AaeL_AAEL008697 (AAEL008697-PA), Aedes aegypti

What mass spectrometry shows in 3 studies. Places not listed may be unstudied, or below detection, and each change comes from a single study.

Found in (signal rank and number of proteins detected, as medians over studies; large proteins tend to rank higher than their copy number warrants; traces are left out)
* midgut | rank 270 of 2900 (1 study)
* larva | rank 210 of 860 (1 study)
* Aag-2 cells | rank 890 of 1400 (1 study)